## Equus caballus UBE2Z, Ubiquitin-conjugating enzyme E2 Z [ENSECAP00000018692]

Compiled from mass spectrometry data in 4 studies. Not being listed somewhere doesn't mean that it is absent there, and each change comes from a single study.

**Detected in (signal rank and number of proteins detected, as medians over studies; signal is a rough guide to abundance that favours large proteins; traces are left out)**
myofibroblasts — no. 1800 of 3200 (1 study)
articular cartilage — no. 1900 of 3000 (1 study)
superficial digital flexor tendon — no. 2700 of 4600 (1 study)
common digital extensor tendon — no. 2700 of 3800 (1 study)
right ventricle — no. 2900 of 4600 (1 study)
left ventricle — no. 3000 of 4500 (1 study)
right atrium — no. 3100 of 4800 (1 study)
left atrium — no. 3000 of 4500 (1 study)